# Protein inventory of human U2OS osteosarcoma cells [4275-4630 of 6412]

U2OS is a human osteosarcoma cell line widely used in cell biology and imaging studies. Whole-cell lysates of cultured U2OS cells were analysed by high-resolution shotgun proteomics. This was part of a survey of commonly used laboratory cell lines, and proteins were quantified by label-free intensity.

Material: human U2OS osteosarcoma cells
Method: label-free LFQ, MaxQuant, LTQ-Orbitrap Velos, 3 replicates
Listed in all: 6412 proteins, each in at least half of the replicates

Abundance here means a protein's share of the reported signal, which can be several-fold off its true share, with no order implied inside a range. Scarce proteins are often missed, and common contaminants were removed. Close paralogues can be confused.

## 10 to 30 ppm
AASS – Alpha-aminoadipic semialdehyde synthase, mitochondrial
AGRN – Agrin
AGTRAP – Type-1 angiotensin II receptor-associated protein
AKT1S1 – Proline-rich AKT1 substrate 1
AKTIP – AKT-interacting protein
ALDH1L2 – Mitochondrial 10-formyltetrahydrofolate dehydrogenase
ALG11 – GDP-Man:Man(3)GlcNAc(2)-PP-Dol alpha-1,2-mannosyltransferase
ALG6 – Dolichyl pyrophosphate Man9GlcNAc2 alpha-1,3-glucosyltransferase
ANAPC2 – Anaphase-promoting complex subunit 2
ANAPC4 – Anaphase-promoting complex subunit 4
ANKRD13A – Ankyrin repeat domain-containing protein 13A
AP1G2 – AP-1 complex subunit gamma-like 2
APOBEC3F – DNA dC->dU-editing enzyme APOBEC-3F
APTX – Aprataxin
ARHGAP21 – Rho GTPase-activating protein 21
ARL2BP – ADP-ribosylation factor-like protein 2-binding protein
ARRB1 – Beta-arrestin-1
ASPSCR1 – Tether containing UBX domain for GLUT4
ASRGL1 – Isoaspartyl peptidase/L-asparaginase
ATF7IP – Activating transcription factor 7-interacting protein 1
ATG5 – Autophagy protein 5
ATP11C – Phospholipid-transporting ATPase IG
ATP13A3 – Polyamine-transporting ATPase 13A3
B4DXB9 – cDNA FLJ58300, highly similar to Seryl-tRNA synthetase, mitochondrial (EC 6.1.1.11)
BAD – Bcl2-associated agonist of cell death
BAG4 – BAG family molecular chaperone regulator 4
BBX – HMG box transcription factor BBX
BIN3 – Bridging integrator 3
BLTP2 – Bridge-like lipid transfer protein family member 2
BOD1L1 – Biorientation of chromosomes in cell division protein 1-like 1
BRAP – BRCA1-associated protein
BRPF3 – Bromodomain and PHD finger-containing protein 3
CABIN1 – Calcineurin-binding protein cabin-1
CACTIN – Splicing factor Cactin
CAPN7 – Calpain-7
CC2D1A – Coiled-coil and C2 domain-containing protein 1A
CCDC12 – Coiled-coil domain-containing protein 12
CCDC59 – Thyroid transcription factor 1-associated protein 26
CCDC97 – Coiled-coil domain-containing protein 97
CCDC9B – Coiled-coil domain-containing protein 9B
CDK12 – Cyclin-dependent kinase 12
CDK5 – Cyclin-dependent kinase 5
CDKN2AIPNL – CDKN2AIP N-terminal-like protein
CENPI – Centromere protein I
CEP41 – Centrosomal protein of 41 kDa
CERS6 – Ceramide synthase 6
CGN – Cingulin
CHEK1 – Serine/threonine-protein kinase Chk1
CLCN7 – H(+)/Cl(-) exchange transporter 7
COA1 – Cytochrome c oxidase assembly factor 1 homolog
COX7C – Cytochrome c oxidase subunit 7C, mitochondrial
CRK – Adapter molecule crk
CUL7 – Cullin-7
CYTH1 – Cytohesin-1
DCAF6 – DDB1- and CUL4-associated factor 6
DCAKD – Dephospho-CoA kinase domain-containing protein
DCLK2 – Serine/threonine-protein kinase DCLK2
DCXR – L-xylulose reductase
DDX28 – Probable ATP-dependent RNA helicase DDX28
DGKZ – Diacylglycerol kinase zeta
DHRS4 – Dehydrogenase/reductase SDR family member 4
DIS3L – DIS3-like exonuclease 1
DNAJB14 – DnaJ homolog subfamily B member 14
DNAJC1 – DnaJ homolog subfamily C member 1
DOCK1 – Dedicator of cytokinesis protein 1
DOCK6 – Dedicator of cytokinesis protein 6
DPM3 – Dolichol-phosphate mannosyltransferase subunit 3
DSCC1 – Sister chromatid cohesion protein DCC1
E2F3 – Transcription factor E2F3
EHD3 – EH domain-containing protein 3
EIF4EBP1 – Eukaryotic translation initiation factor 4E-binding protein 1
ELAVL2/ELAVL4 – ELAV-like protein 2
ELMO1 – Engulfment and cell motility protein 1
ELOA – Elongin-A
EPHB2 – Ephrin type-B receptor 2
EPHB4 – Ephrin type-B receptor 4
EPN1 – Epsin-1
EPN2 – Epsin-2
EPS8 – Epidermal growth factor receptor kinase substrate 8
ERCC5 – DNA excision repair protein ERCC-5
EXOG – Nuclease EXOG, mitochondrial
EXT2 – Exostosin-2
EZH2 – Histone-lysine N-methyltransferase EZH2
EZHIP – EZH inhibitory protein
FAM120B – Constitutive coactivator of peroxisome proliferator-activated receptor gamma
FAM20B – Glycosaminoglycan xylosylkinase
FAM3C – Protein FAM3C
FEM1B – Protein fem-1 homolog B
FMNL1 – Formin-like protein 1
FMNL3 – Formin-like protein 3
FN3KRP – Ketosamine-3-kinase
FOXP4 – Forkhead box protein P4
FUCA1 – Tissue alpha-L-fucosidase
FUNDC2 – FUN14 domain-containing protein 2
GATB – Glutamyl-tRNA(Gln) amidotransferase subunit B, mitochondrial
GCFC2 – Intron Large complex component GCFC2
GDAP2 – Ganglioside-induced differentiation-associated protein 2
GGA2 – ADP-ribosylation factor-binding protein GGA2
GGPS1 – Geranylgeranyl pyrophosphate synthase
GINS1 – DNA replication complex GINS protein PSF1
GLE1 – mRNA export factor GLE1
GOLM2 – Protein GOLM2
GPAA1 – GPI-anchor transamidase component GPAA1
GPD1L – Glycerol-3-phosphate dehydrogenase 1-like protein
GSTM4 – Glutathione S-transferase Mu 4
GTF2A1 – Transcription initiation factor IIA subunit 1
GTF2B – Transcription initiation factor IIB
GTF2H3 – General transcription factor IIH subunit 3
GTF2H4 – General transcription factor IIH subunit 4
GTSE1 – G2 and S phase-expressed protein 1
GXYLT1 – Glucoside xylosyltransferase 1
H2AZ1/H2AZ2 – Histone H2A.Z
HCFC2 – Host cell factor 2
HDDC3 – Guanosine-3',5'-bis(diphosphate) 3'-pyrophosphohydrolase MESH1
HMGCL – Hydroxymethylglutaryl-CoA lyase, mitochondrial
HMGN2 – Non-histone chromosomal protein HMG-17
HS1BP3 – HCLS1-binding protein 3
HSD17B7 – 3-keto-steroid reductase/17-beta-hydroxysteroid dehydrogenase 7
HSDL1 – Inactive hydroxysteroid dehydrogenase-like protein 1
HSPB2 – Heat shock protein beta-2
HSPG2 – Basement membrane-specific heparan sulfate proteoglycan core protein
IBTK – Inhibitor of Bruton tyrosine kinase
INTS10 – Integrator complex subunit 10
INTS15 – Integrator complex subunit 15
INTS8 – Integrator complex subunit 8
IP6K1 – Inositol hexakisphosphate kinase 1
IQSEC2 – IQ motif and SEC7 domain-containing protein 2
IRAK1 – Interleukin-1 receptor-associated kinase 1
IRF3 – Interferon regulatory factor 3
JUN – Transcription factor Jun
KAT5 – Histone acetyltransferase KAT5
KDELR1 – ER lumen protein-retaining receptor 1
KDM2A – Lysine-specific demethylase 2A
KDSR – 3-ketodihydrosphingosine reductase
KIAA1143 – Uncharacterized protein KIAA1143
KIAA1671 – Uncharacterized protein KIAA1671
KYAT1 – Kynurenine--oxoglutarate transaminase 1
L1CAM – Neural cell adhesion molecule L1
L3HYPDH – Trans-3-hydroxy-L-proline dehydratase
LAMA5 – Laminin subunit alpha-5
LDLR – Low-density lipoprotein receptor
LOX – Protein-lysine 6-oxidase
LPIN1 – Phosphatidate phosphatase LPIN1
MACROD1 – ADP-ribose glycohydrolase MACROD1
MAGI1 – Membrane-associated guanylate kinase, WW and PDZ domain-containing protein 1
MAGI3 – Membrane-associated guanylate kinase, WW and PDZ domain-containing protein 3
MANBA – Beta-mannosidase
MAP2K4 – Dual specificity mitogen-activated protein kinase kinase 4
MAP3K2 – Mitogen-activated protein kinase kinase kinase 2
MAP4K3 – Mitogen-activated protein kinase kinase kinase kinase 3
MAPK9 – Mitogen-activated protein kinase 9
MARS2 – Methionine--tRNA ligase, mitochondrial
MAVS – Mitochondrial antiviral-signaling protein
MB21D2 – Nucleotidyltransferase MB21D2
MBOAT2 – Membrane-bound glycerophospholipid O-acyltransferase 2
MDP1 – Magnesium-dependent phosphatase 1
MED18 – Mediator of RNA polymerase II transcription subunit 18
MED27 – Mediator of RNA polymerase II transcription subunit 27
MEN1 – Menin
MFF – Mitochondrial fission factor
MGAT1 – Alpha-1,3-mannosyl-glycoprotein 2-beta-N-acetylglucosaminyltransferase
MICU1 – Calcium uptake protein 1, mitochondrial
MIF4GD – MIF4G domain-containing protein
MLLT1 – Protein ENL
MORC2 – ATPase MORC2
MPHOSPH8 – M-phase phosphoprotein 8
MRPL16 – Large ribosomal subunit protein uL16m
MRPL23 – Large ribosomal subunit protein uL23m
MRPL48 – Large ribosomal subunit protein mL48
MRPS25 – Small ribosomal subunit protein mS25
MRTFB – Myocardin-related transcription factor B
MSI1 – RNA-binding protein Musashi homolog 1
MSTO1 – Protein misato homolog 1
MTMR1 – Phosphatidylinositol-3-phosphate phosphatase MTMR1
MTMR9 – Myotubularin-related protein 9
MTO1 – 5-taurinomethyluridine-[tRNA] synthase subunit MTO1, mitochondrial
MXRA8 – Matrix remodeling-associated protein 8
MYO18B – Unconventional myosin-XVIIIb
MYO5B – Unconventional myosin-Vb
MYO5C – Unconventional myosin-Vc
MYSM1 – Deubiquitinase MYSM1
NAB2 – NGFI-A-binding protein 2
NARF – Nuclear prelamin A recognition factor
NCOA7 – Nuclear receptor coactivator 7
NDE1 – Nuclear distribution protein nudE homolog 1
NDOR1 – NADPH-dependent diflavin oxidoreductase 1
NDUFAF3 – NADH dehydrogenase [ubiquinone] 1 alpha subcomplex assembly factor 3
NDUFV2 – NADH dehydrogenase [ubiquinone] flavoprotein 2, mitochondrial
NEK9 – Serine/threonine-protein kinase Nek9
NFKBIB – NF-kappa-B inhibitor beta
NFRKB – Nuclear factor related to kappa-B-binding protein
NFS1 – Cysteine desulfurase
NFYC – Nuclear transcription factor Y subunit gamma
NHP2 – H/ACA ribonucleoprotein complex subunit 2
NR2C2AP – Nuclear receptor 2C2-associated protein
NSD3 – Histone-lysine N-methyltransferase NSD3
NT5DC3 – 5'-nucleotidase domain-containing protein 3
NUCKS1 – Nuclear ubiquitous casein and cyclin-dependent kinase substrate 1
NUDT3 – Diphosphoinositol polyphosphate phosphohydrolase 1
NUFIP2 – FMR1-interacting protein NUFIP2
ODR4 – Protein odr-4 homolog
OPLAH – 5-oxoprolinase
OSBP2 – Oxysterol-binding protein 2
OSGEPL1 – tRNA N6-adenosine threonylcarbamoyltransferase, mitochondrial
OTUD5 – OTU domain-containing protein 5
OVCA2 – Esterase OVCA2
PALS1 – Protein PALS1
PARG – Poly(ADP-ribose) glycohydrolase
PDCD2L – Programmed cell death protein 2-like
PDCD7 – Programmed cell death protein 7
PDK2 – [Pyruvate dehydrogenase (acetyl-transferring)] kinase isozyme 2, mitochondrial
PDZD11 – PDZ domain-containing protein 11
PEF1 – Peflin
PIGU – GPI-anchor transamidase component PIGU
PIK3C2B – Phosphatidylinositol 4-phosphate 3-kinase C2 domain-containing subunit beta
PIKFYVE – 1-phosphatidylinositol 3-phosphate 5-kinase
PISD – Phosphatidylserine decarboxylase proenzyme, mitochondrial
PKP2 – Plakophilin-2
PLA2G15 – Lysosomal phospholipase A and acyltransferase
PLCD1 – 1-phosphatidylinositol 4,5-bisphosphate phosphodiesterase delta-1
PLCG2 – 1-phosphatidylinositol 4,5-bisphosphate phosphodiesterase gamma-2
PM20D2 – Xaa-Arg dipeptidase
PMS2 – Mismatch repair endonuclease PMS2
POGLUT1 – Protein O-glucosyltransferase 1
POGLUT2 – Protein O-glucosyltransferase 2
POLE2 – DNA polymerase epsilon subunit 2
POLR3C – DNA-directed RNA polymerase III subunit RPC3
POLR3G – DNA-directed RNA polymerase III subunit RPC7
POMGNT2 – Protein O-linked-mannose beta-1,4-N-acetylglucosaminyltransferase 2
POU2F1 – POU domain, class 2, transcription factor 1
PPP2R5A – Serine/threonine-protein phosphatase 2A 56 kDa regulatory subunit alpha isoform
PPP2R5C – Serine/threonine-protein phosphatase 2A 56 kDa regulatory subunit gamma isoform
PRKCH – Protein kinase C eta type
PRKD2 – Serine/threonine-protein kinase D2
PRKRIP1 – PRKR-interacting protein 1
PRMT7 – Protein arginine N-methyltransferase 7
PSMD10 – 26S proteasome non-ATPase regulatory subunit 10
PSMG3 – Proteasome assembly chaperone 3
PTER – N-acetyltaurine hydrolase
PTMA – Prothymosin alpha
PTP4A2 – Protein tyrosine phosphatase type IVA 2
PVR – Poliovirus receptor
PXK – PX domain-containing protein kinase-like protein
RAB15 – Ras-related protein Rab-15
RAB39B – Ras-related protein Rab-39B
RAB9A – Ras-related protein Rab-9A
RABGEF1 – Rab5 GDP/GTP exchange factor
RABL2A/RABL2B – Rab-like protein 2A
RAPGEF2 – Rap guanine nucleotide exchange factor 2
RBM26 – RNA-binding protein 26
RBM45 – RNA-binding protein 45
RGPD5/RGPD8 – RANBP2-like and GRIP domain-containing protein 5/6
RHPN2 – Rhophilin-2
RIOX1 – Ribosomal oxygenase 1
RLIG1 – RNA ligase 1
RMND5A – E3 ubiquitin-protein transferase RMND5A
RNF220 – E3 ubiquitin-protein ligase RNF220
RNF25 – E3 ubiquitin-protein ligase RNF25
RNF31 – E3 ubiquitin-protein ligase RNF31
RPS19BP1 – Active regulator of SIRT1
RPS6KB1 – Ribosomal protein S6 kinase beta-1
RRP15 – RRP15-like protein
RSPRY1 – RING finger and SPRY domain-containing protein 1
RTN4IP1 – NAD(P)H oxidoreductase RTN4IP1, mitochondrial
RWDD2B – RWD domain-containing protein 2B
SAV1 – Protein salvador homolog 1
SCAF11 – Protein SCAF11
SCD5 – Stearoyl-CoA desaturase 5
SCFD2 – Sec1 family domain-containing protein 2
SCLY – Selenocysteine lyase
SCRN3 – Secernin-3
SEC14L1 – SEC14-like protein 1
SELENOF – Selenoprotein F
SFXN4 – Sideroflexin-4
SH3BP5L – SH3 domain-binding protein 5-like
SHKBP1 – SH3KBP1-binding protein 1
SIGIRR – Single Ig IL-1-related receptor
SLC12A7 – Solute carrier family 12 member 7
SLC12A9 – Solute carrier family 12 member 9
SLC25A19 – Mitochondrial thiamine pyrophosphate carrier
SLC25A20 – Mitochondrial carnitine/acylcarnitine carrier protein
SLC2A3/SLC2A14 – Solute carrier family 2, facilitated glucose transporter member 3
SLC35B2 – Adenosine 3'-phospho 5'-phosphosulfate transporter 1
SMC5 – Structural maintenance of chromosomes protein 5
SMCR8 – Guanine nucleotide exchange protein SMCR8
SMN1 – Survival motor neuron protein
SMYD3 – Histone-lysine N-methyltransferase SMYD3
SNAPC1 – snRNA-activating protein complex subunit 1
SNF8 – Vacuolar-sorting protein SNF8
SNRNP27 – U4/U6.U5 small nuclear ribonucleoprotein 27 kDa protein
SNTB2 – Beta-2-syntrophin
SNX24 – Sorting nexin-24
SPICE1 – Spindle and centriole-associated protein 1
SPTY2D1 – Protein SPT2 homolog
SRC – Proto-oncogene tyrosine-protein kinase Src
STAG1 – Cohesin subunit SA-1
STARD13 – StAR-related lipid transfer protein 13
STEAP2 – Metalloreductase STEAP2
STRIP1 – Striatin-interacting protein 1
STX3 – Syntaxin-3
STX7 – Syntaxin-7
STXBP5 – Syntaxin-binding protein 5
SUPT20H – Transcription factor SPT20 homolog
SYNGR2 – Synaptogyrin-2
TACC1 – Transforming acidic coiled-coil-containing protein 1
TAF15 – TATA-binding protein-associated factor 2N
TAF9 – Transcription initiation factor TFIID subunit 9
TANGO6 – Transport and Golgi organization protein 6 homolog
TAOK3 – Serine/threonine-protein kinase TAO3
TBCC – Tubulin-specific chaperone C
TCHP – Trichoplein keratin filament-binding protein
TERF2IP – Telomeric repeat-binding factor 2-interacting protein 1
TFB1M – Dimethyladenosine transferase 1, mitochondrial
TGFB1 – Transforming growth factor beta-1 proprotein
TIMM9 – Mitochondrial import inner membrane translocase subunit Tim9
TMCO1 – Calcium load-activated calcium channel
TMEM126A – Transmembrane protein 126A
TMEM131 – Transmembrane protein 131
TMEM168 – Transmembrane protein 168
TMEM259 – Membralin
TMX4 – Thioredoxin-related transmembrane protein 4
TNPO2 – Transportin-2
TOX4 – TOX high mobility group box family member 4
TRAF2 – TNF receptor-associated factor 2
TRAPPC11 – Trafficking protein particle complex subunit 11
TRIAP1 – TP53-regulated inhibitor of apoptosis 1
TRIM11 – E3 ubiquitin-protein ligase TRIM11
TRMT10A – tRNA methyltransferase 10 homolog A
TSC22D4 – TSC22 domain family protein 4
TTC5 – Tetratricopeptide repeat protein 5
TUBA8 – Tubulin alpha-8 chain
TUBGCP4 – Gamma-tubulin complex component 4
TUT4 – Terminal uridylyltransferase 4
TYW5 – tRNA wybutosine-synthesizing protein 5
UBE2V2 – Ubiquitin-conjugating enzyme E2 variant 2
UBQLN4 – Ubiquilin-4
UEVLD – Ubiquitin-conjugating enzyme E2 variant 3
UQCC1 – Ubiquinol-cytochrome c reductase complex assembly factor 1
USP25 – Ubiquitin carboxyl-terminal hydrolase 25
USP40 – Ubiquitin carboxyl-terminal hydrolase 40
VEZF1 – Vascular endothelial zinc finger 1
VPS18 – Vacuolar protein sorting-associated protein 18 homolog
VPS50 – Syndetin
VPS8 – Vacuolar protein sorting-associated protein 8 homolog
WASF2 – Actin-binding protein WASF2
WDFY3 – WD repeat and FYVE domain-containing protein 3
ZBTB7A – Zinc finger and BTB domain-containing protein 7A
ZCCHC3 – Zinc finger CCHC domain-containing protein 3
ZFYVE1 – Zinc finger FYVE domain-containing protein 1
ZHX3 – Zinc fingers and homeoboxes protein 3
ZMIZ1 – Zinc finger MIZ domain-containing protein 1
ZNF451 – E3 SUMO-protein ligase ZNF451
ZNF592 – Zinc finger protein 592
ZNF609 – Zinc finger protein 609
ZSWIM8 – Zinc finger SWIM domain-containing protein 8
ZYG11B – Protein zyg-11 homolog B